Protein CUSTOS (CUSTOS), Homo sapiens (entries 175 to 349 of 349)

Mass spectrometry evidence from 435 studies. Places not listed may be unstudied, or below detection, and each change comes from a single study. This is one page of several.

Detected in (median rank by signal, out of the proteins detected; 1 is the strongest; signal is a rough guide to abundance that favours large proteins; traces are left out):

* A375R cells | #3600 of 5600 (1 study)
* CD4+CCR6+ T cells | #3400 of 5000 (1 study)
* BE(2)-C cells | #4100 of 7400 (1 study)
* jejunal enteroids | #3900 of 6700 (1 study)
* telencephalic organoids | #3700 of 5900 (1 study)
* BT-549 cells | #3300 of 4800 (1 study)
* cholangiocytes | #4100 of 7500 (1 study)
* VCaP cells | #4000 of 7100 (1 study)
* LNCaP cells | #3900 of 6600 (3 studies, 3200 to 3900)
* SK-N-BE(2) cells | #3900 of 6600 (2 studies)
* U1 cells (Homo sapiens with Human immunodeficiency virus 1) | #3900 of 6400 (1 study)
* gastric cancer cell lines | #4200 of 7500 (1 study)
* RS4;11 cells | #3700 of 5800 (1 study)
* Mono-Mac-6 cells | #3700 of 6000 (1 study)
* LX-2 cells | #4100 of 7300 (2 studies, 3700 to 4600)
* LNCaP AI cells | #4000 of 6700 (1 study)
* MCF10A cells | #4100 of 7300 (4 studies, 3800 to 5400)
* mesenchymal stem cells | #4100 of 7200 (2 studies, 3200 to 5000)
* bladder cancer cell lines | #3400 of 4900 (1 study)
* UT-7 cells | #3700 of 5900 (1 study)
* fibroblasts | #4200 of 7500 (2 studies, 3400 to 5000)
* dermal microvascular endothelial cells | #3900 of 6500 (1 study)
* Huh7 cells | #4200 of 7500 (8 studies, middle half 3900 to 4900)
* EGI-1 cells | #3700 of 5800 (1 study)
* lentoid bodies | #4600 of 8700 (1 study)
* PL-21 cells | #3700 of 5700 (1 study)
* ovarian tumor | #4700 of 8900 (1 study)
* N/TERT-1 keratinocytes | #4100 of 6900 (1 study)
* MM6 cells | #3800 of 5900 (1 study)
* KURAMOCHI cells | #3500 of 5100 (1 study)
* granulosa cells | #3700 of 5700 (1 study)
* HT-1080 cells | #4500 of 8200 (1 study)
* Calu-3 cells | #4300 of 7400 (1 study)
* EOL-1 cells | #3800 of 5900 (1 study)
* iPSC-derived endothelial cells | #4100 of 6700 (1 study)
* 293T cells (Homo sapiens with Severe acute respiratory syndrome coronavirus 2) | #4400 of 7600 (1 study)
* peripheral blood mononuclear cells | #3700 of 5500 (2 studies, 3600 to 3900)
* T47D cells | #3800 of 5800 (2 studies, 3200 to 4500)
* peripheral blood leukemia cells | #3800 of 5600 (2 studies, 3700 to 3800)
* Caco-2 cells (Homo sapiens with Severe acute respiratory syndrome coronavirus 2) | #3900 of 5900 (2 studies, 3200 to 4600)
* KG-1 cells | #3900 of 6000 (1 study)
* HEL92.1.7 cells | #3900 of 5800 (1 study)
* 293T cells | #4400 of 7600 (1 study)
* AC16 cells | #4100 of 6500 (2 studies, 3800 to 4300)
* MEL202 R625G-DEG cells | #4500 of 7900 (1 study)
* MFM223 and MDA-MB-231 cells | #4300 of 6900 (1 study)
* dermal fibroblasts | #4500 of 7500 (2 studies, 4100 to 4800)
* NCI-H660 cells | #5000 of 9500 (1 study)
* Ishikawa cells | #4300 of 6800 (1 study)
* SNU-C5 cells (Homo sapiens with Escherichia coli) | #5000 of 9100 (1 study)
* BT-474 cells | #4100 of 6100 (3 studies, 3200 to 4600)
* HFFF-TERT fibroblasts (Homo sapiens with human cytomegalovirus) | #4000 of 5800 (1 study)
* SD-1 cells | #4000 of 5700 (1 study)
* ML-2 cells | #4000 of 5800 (1 study)
* GAMG cells | #4600 of 7400 (1 study)
* JHOC-5 cells | #4400 of 6900 (2 studies, 3500 to 5300)
* melanoma cells | #4600 of 7400 (1 study)
* SNU-C5 cells | #4800 of 8000 (1 study)
* Calu-3 cells (Homo sapiens with Severe acute respiratory syndrome coronavirus 2) | #4600 of 7400 (2 studies, 4500 to 4700)
* MDA-MB-468 cells | #5600 of 11000 (1 study)
* cultured cancer cells | #4900 of 8300 (1 study)
* Caco-2 cells | #4600 of 7400 (1 study)
* ovarian clear cell carcinoma cells | #4200 of 6100 (1 study)
* AsPC-1 cells | #4500 of 6700 (1 study)
* BJ-5ta cells | #4400 of 6400 (1 study)
* RC-K8 cells | #4900 of 7800 (1 study)
* MelJuSo cells | #4500 of 6700 (1 study)
* iPSC-derived midbrain progenitor cells | #4500 of 6700 (1 study)
* Ewing sarcoma cells | #4800 of 7300 (1 study)
* COR-L24 cells | #5200 of 8500 (1 study)
* TIG-3 cells | #4600 of 6700 (1 study)
* Huh7 cells (Homo sapiens with Severe acute respiratory syndrome coronavirus 2) | #5000 of 7600 (1 study)
* fibroblasts (Homo sapiens with Murine respirovirus) | #5100 of 7300 (1 study)
* HMy2.C1R cells | #5200 of 7700 (1 study)
* medulloblastoma | #5500 of 8200 (1 study)
* medulloblastoma tumor | #5600 of 8300 (1 study)
* BT-20 cells | #5600 of 8100 (1 study)

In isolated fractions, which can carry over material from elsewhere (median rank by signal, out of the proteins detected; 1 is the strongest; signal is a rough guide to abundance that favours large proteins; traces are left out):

* HAP1 cells, nucleus | #670 of 2400 (1 study)
* HEK293 cells, Sarkosyl-soluble fraction | #850 of 3300 (1 study)
* HEK293 cells, chromatin | #1100 of 4500 (1 study)
* HEK293F cells, nucleus | #1400 of 5100 (1 study)

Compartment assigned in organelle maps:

* nucleus | U2OS cells, Flp-In 293 cells
* nucleolus | HEK293 cells

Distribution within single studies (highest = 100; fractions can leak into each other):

* autonomic ganglia cancer cell lines 100, bone cancer cell lines 67, upper aerodigestive tract cancer cell lines 67, haematopoietic and lymphoid cancer cell lines 65, down to biliary tract cancer cell lines 23
* HCC1937 cells 100, HCC1599 cells 80, MDA-MB-231 cells 74, MDA-MB-453 cells 65, down to HCC2157 cells 28
* embryoid bodies 100, induced pluripotent stem cells 82, foreskin fibroblasts 53
* SK-MEL-1 cells 100, SK-MEL-3 cells 80, G-361 cells 69, A375 cells 51, down to SH-4 cells 29
* KYSE-270 cells 100, SU.86.86 cells 60, COR-L24 cells 16, TT cells 2
* HuH-6 cells 100, HuH-1 cells 94, Hep3B cells 76, PH5CH hepatocytes 75, down to SNU-387 cells 24
* Jurkat cells 100, BLM cells 80, K562 cells 61, NCI-H1975 cells 61, down to NCI-H2030 cells 18
* Huh-6 cells 100, HuH-1 cells 94, Hep3B cells 76, PH5CH cells 75, down to SNU-387 cells 24
* A2780 cells 100, NIH:OVCAR-3 cells 85, CaOV3 cells 47, SK-OV-3 cells 42, down to JHOC-5 cells 34

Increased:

* primary B cells isolated from human peripheral blood and cultured; EBV infection (2 days) vs uninfected: 1.4× (n=3)
* primary B cells isolated from human peripheral blood and cultured; EBV infection (4 days) vs uninfected: 1.9× (n=3)
* primary B cells isolated from human peripheral blood and cultured; EBV infection (7 days) vs uninfected: 1.9× (n=3)
* primary B cells isolated from human peripheral blood and cultured; EBV infection (14 days) vs uninfected: 1.7× (n=3)
* primary B cells isolated from human peripheral blood and cultured; EBV infection (28 days) vs uninfected: 1.5× (n=3)
* human HEK293 wild-type cells; hypoxia (1% O2, 1 week) vs normoxia (21% O2): 1.6× (n=3)
* human HEK293T cells; cPDS vs untreated: 1.5× (n=5)
* human HT-29 colorectal adenocarcinoma cells; 50 µM mitragynine (24 h) vs DMSO vehicle: 2.3× (n=5)
* human induced pluripotent stem cells 201B7 vs human dermal fibroblasts HDF1388 in culture; iPSC 201B7 vs parental dermal fibroblasts: 2.7× (n=3)
* human induced pluripotent stem cells differentiated into keratinocytes in culture; passage 0 vs day 17 of differentiation: 1.9× (n=5)
* human MCF-7 breast cancer cells FACS-sorted from 3D spheroids; co-culture with neural progenitor cells vs spheroids alone: 1.6× (n=4)
* human induced pluripotent stem cell-derived retinal pigment epithelium monolayers; 12 h after enzymatic dissociation vs undissociated monolayer: 1.8× (n=3)
* human induced pluripotent stem cell-derived retinal pigment epithelium monolayers; 48 h after enzymatic dissociation vs undissociated monolayer: 1.6× (n=3)
* human U251 glioblastoma cells under continuous temozolomide treatment; temozolomide for 21 days vs untreated: 1.6× (n=5)
* primary human umbilical vein endothelial cells (HUVEC); 1 mM glyoxal (48 h) vs untreated: 2.1× (n=4)

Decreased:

* human acute myeloid leukaemia cells; TGS1 knockdown vs control shRNA: 1.5× (n=3)
* human ASC/TERT1 adipose-derived mesenchymal stem cells carrying an empty vector; osteogenic induction for 14 days vs growth medium (day 0), mock control cells: 3× (n=3)
* human CD4+ T cells infected in vitro with wild-type HIV-1; tazemetostat vs DMSO, wild-type HIV-1 infection: 1.6× (n=6)
* human cerebral organoids derived from stem cells; day 70 vs day 0 of differentiation: 2× (n=4)
* 10-week cortical organoids differentiated from human induced pluripotent stem cells vs human induced pluripotent stem cells (UCLiOO017-A-1 line); cortical organoids (IDMA medium) vs undifferentiated iPSCs: 5.6× (n=3)
* human Daoy medulloblastoma cells; LIN28B siRNA vs non-targeting control siRNA: 1.6× (n=3)
* human neural stem cells differentiated in culture for 14 days vs human neural stem cells in culture; 14 days of differentiation (PBS) vs undifferentiated: 1.7× (n=3)
* human HEK293 cells; MRPS27 knockout vs wild type: quantified only in wild-type (n=4)
* human HEK293 cells; ATP5F1B knockout vs wild type: 1.7× (n=3)
* human HEK293 cells; SDHA knockout vs control: 1.6× (n=3)
* human HEK293T cells; chronic heat stress 39 °C for 4 days vs 37 °C, Hsp90β knockout: 1.6× (n=3)
* human HEK293T cells; MG132 vs DMSO in cysteine-free medium: 1.5× (n=4)
* CD34-positive hematopoietic stem cells from mobilized peripheral blood of healthy donors, expanded in vitro; 14 days on 2D polystyrene vs day 0: 1.8× (n=4)
* CD34-positive hematopoietic stem cells from mobilized peripheral blood of healthy donors, expanded in vitro; 14 days on 3D PDMS scaffolds vs day 0: 2.1× (n=4)
* induced hepatocytes differentiated from human iPSCs in culture vs human induced pluripotent stem cells; induced hepatocytes vs iPSCs, both control: 1.6× (n=5)
* human hiPSC-derived Ngn2-induced neurons vs human hiPSCs; Ngn2-induced neurons (18 days) vs hiPSCs: 6.7× (n=2)
* human iPSC-derived NGN2-induced glial-free excitatory neurons (igNeurons) differentiated from iPSCs; 9 days of differentiation vs undifferentiated iPSCs: quantified only in iPSC day 0 (n=3)
* human iPSC-derived NGN2-induced glial-free excitatory neurons (igNeurons) differentiated from iPSCs; day 40 neurons vs undifferentiated iPSCs: quantified only in iPSC day 0 (n=3)
* human iPSC-derived cells carrying doxycycline-inducible NGN2, cultured feeder-free; day 7 of neuronal induction vs undifferentiated iPSCs: 6.7× (n=3)
* human iPSC-derived cells carrying doxycycline-inducible NGN2, cultured feeder-free; day 14 of neuronal induction vs undifferentiated iPSCs: 5.1× (n=3)
* human iPSC-derived endothelial cells vs human induced pluripotent stem cells; iPSC-derived endothelial cells (day 21) vs undifferentiated iPSCs: 2× (n=3)
* human induced pluripotent stem cells differentiated into keratinocytes in culture; day 17 of differentiation vs day 0: 3.3× (n=5)
* human KOLF2.1J iPSCs differentiated into neurons in culture; day 7 of neuronal differentiation vs undifferentiated iPSCs: 1.8× (n=5)
* human KOLF2.1J iPSCs differentiated into neurons in culture; day 10 of neuronal differentiation vs undifferentiated iPSCs: 1.8× (n=5)
* human KOLF2.1J iPSCs differentiated into neurons in culture; day 14 of neuronal differentiation vs undifferentiated iPSCs: 2.8× (n=5)
* human KOLF2.1J iPSCs differentiated into neurons in culture; day 21 of neuronal differentiation vs undifferentiated iPSCs: 2.4× (n=5)
* human KOLF2.1J iPSCs differentiated into neurons in culture; day 28 of neuronal differentiation vs undifferentiated iPSCs: 2× (n=5)
* human NGN3-inducible iPSC-derived neurons (NGN3m line) differentiated in culture; day 5 vs day 0 of doxycycline-induced NGN3 differentiation: 2.2× (n=3)
* human NGN3-inducible iPSC-derived neurons (NGN3m line) differentiated in culture; day 5 vs day 3 of doxycycline-induced NGN3 differentiation: 1.7× (n=3)
* human jejunal enteroids derived from adult stem cells; apical-out suspension culture vs Matrigel culture, both in differentiation medium for 6 days: 4.2× (n=4)
* immortalized human KM155C25 skeletal muscle satellite cells; differentiation day 3 (72 h) vs proliferating myoblasts (day -1): 1.3× (n=3)
* immortalized human KM155C25 skeletal muscle satellite cells; differentiation day 4 (96 h) vs proliferating myoblasts (day -1): 1.4× (n=3)
* human LNCaP cells grown in charcoal-stripped serum medium; 10 nM R1881 vs ethanol vehicle: 1.6× (n=3)
* human LUHMES cells differentiated towards neurons in culture; day 15 of differentiation vs day 0, wild type: 4.5× (n=3)
* soluble nuclear fraction of human MB135 myoblasts with inducible PABPN1 Ala16; doxycycline-induced expanded PABPN1 (Ala16) vs vehicle: 1.5× (n=3)
* human MDA-MB-231 breast cancer cells; palbociclib (7 days) vs DMSO, in serum-containing medium: 1.6× (n=2)
* human MDA-MB-231 breast cancer cells; palbociclib (7 days) vs DMSO, serum-free medium for the last 24 h: 1.6× (n=3)
* human MOLM-14 acute myeloid leukemia cells; 100 nM crenolanib vs DMSO control: 1.4× (n=3)
* human PANC-1 pancreatic cancer cells; RMC-7977 (168 h) vs DMSO: 1.5× (n=3)
* human ReNcell neural stem cells differentiated into neurons; day 3 vs day 0 of neuronal induction, 2D culture: 1.5× (n=2)
* human ReNcell neural stem cells differentiated into neurons; day 8 vs day 0 of neuronal induction, 2D culture: 1.7× (n=2)
* human ReNcell neural stem cells differentiated into neurons; day 18 vs day 0 of neuronal induction, 2D culture: 1.6× (n=2)
* human RPE1 cells arrested in G1 with palbociclib; palbociclib 6 days vs 2 days: 1.5× (n=3)
* intact dorsal forebrain-enriched telencephalic organoids grown from human H9 embryonic stem cells; day 60 vs day 40: 1.3× (n=3)
* intact dorsal forebrain-enriched telencephalic organoids grown from human H9 embryonic stem cells; day 90 vs day 60: 1.4× (n=3)
* human WI-38 fibroblast cells; aging vs control: 2.3×

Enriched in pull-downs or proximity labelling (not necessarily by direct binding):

* BioID streptavidin pull-downs of BirA*-ARGLU1 from human Flp-In T-REx 293 cells vs streptavidin pull-downs of BirA* control from human Flp-In T-REx 293 cells; BirA*-ARGLU1 pull-down vs BirA* alone, both vehicle-treated: quantified only in ARGLU1 vehicle (n=2)
* pull-downs with recombinant AMP-Rlig1 from lysates of human HEK293 Rlig1-knockout cells vs pull-downs with beads alone from lysates of human HEK293 Rlig1-knockout cells; AMP-Rlig1 pull-down vs bead control, menadione-treated cells: 3.4× (n=3)
* human HEK293T cells, nucleus proximity-labeling samples; BmTyr with Cu labeling vs untransfected: quantified only in BmTyr Cu (n=3)
* human 293T cells; organic solvent extraction followed by Ti4+-IMAC capture vs total cell lysate: 15× (n=3)
* human 293T cells; organic solvent extraction of cross-linked nucleic acid-protein complexes vs total cell lysate: 3.9× (n=3)
* pull-downs from lysates of BRCA1-corrected human UWB1.289 ovarian cancer cells; MXP probe pull-down vs DMSO beads: quantified only in Corrected MXP (n=2)
* pull-downs from lysates of BRCA1-corrected human UWB1.289 ovarian cancer cells; MXP probe pull-down vs negative-control probe MXP-NC: quantified only in Corrected MXP (n=2)
* anti-Cav-1 pull-downs from human XG-21 myeloma cells vs anti-IgG isotype control pull-downs from human XG-21 myeloma cells; Cav-1 pull-down vs IgG isotype control pull-down: quantified only in Cav-1 IP (n=5)

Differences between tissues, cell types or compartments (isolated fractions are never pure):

* Homo sapiens; fibroblasts vs iPSCs: 1.5× lower (n=3)
* Homo sapiens HEK293F cells; nuclear fraction vs cytoplasmic fraction: 10× higher (n=4)
* Homo sapiens; KURAMOCHI vs NIHOVCAR3 cells: 2× lower (n=6)
* human neural stem cells; nucleus vs cytosol: 1.6× higher (n=4)
* Homo sapiens; RKO cells vs iPSCs: 1.4× higher (n=3)

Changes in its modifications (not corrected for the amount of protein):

* S138 phosphorylation (Q96C57): human Jurkat T cells; activation for 6 h vs unstimulated: 2.1× lower (n=3)
* S138 phosphorylation (Q96C57): human retinal pigment epithelial cells; okadaic acid vs untreated: 1.6× lower (n=3)
* S138 phosphorylation (Q96C57): human RPE1 epithelial cells; DYRK1B-SFB overexpression (doxycycline, 36 h) vs DYRK1B control line: 1.3× lower (n=2)
* S179 phosphorylation (Q96C57): human 5637 bladder cancer cells; hypoxia and glucose deprivation vs normoxia and glucose-replete: 1.8× lower (n=3)
* S179 phosphorylation (Q96C57): human 59M ovarian cancer cells; CT45 siRNA vs control siRNA, untreated: 1.7× lower (n=4)
* S179 phosphorylation (Q96C57): human OVCAR5 ovarian cancer cells; cisplatin for 24 h vs untreated, V5-CT45 cells: 1.7× lower (n=4)
* S179 phosphorylation (Q96C57): human RPE1 epithelial cells; DYRK1B-SFB overexpression (doxycycline, 36 h) vs DYRK1B control line: 2.5× lower (n=2)
* S179 phosphorylation (Q96C57): differentiated human SGBS adipocytes at day 12; 2 µM rosiglitazone vs solvent control: 1.6× higher (n=4)
* T211 phosphorylation (Q96C57): human BL-2 Burkitt lymphoma cells; 30 min anti-IgM stimulation vs unstimulated, both with DMSO solvent: 2× lower (n=2)